Human saliva six versus one month after non-surgical periodontitis treatment

Whole saliva from adults treated non-surgically for stage III, grade C periodontitis was compared between one and six months after treatment. Non-surgical treatment removes plaque and calculus from tooth and root surfaces to reduce gum inflammation. Cleared saliva supernatant was analysed by label-free proteomics.

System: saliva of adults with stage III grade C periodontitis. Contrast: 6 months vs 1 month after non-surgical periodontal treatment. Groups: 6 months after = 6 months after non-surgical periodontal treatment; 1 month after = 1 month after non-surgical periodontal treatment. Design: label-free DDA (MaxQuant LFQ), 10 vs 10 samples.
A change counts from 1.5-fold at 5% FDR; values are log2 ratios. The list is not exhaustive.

Of 559 proteins tested, none was higher and 1 lower in “6 months after” than in “1 month after”.

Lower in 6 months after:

| symbol | accession | protein | log2 ratio |
| --- | --- | --- | --- |
| LSP1 | P33241 | Lymphocyte-specific protein 1 | -1.7 |

Lymphocyte-specific protein 1, an actin-binding protein of leukocytes, is the one protein passing the significance threshold as lower at six months. Few changes were detected between one and six months, suggesting the salivary proteome had largely stabilised by one month after treatment.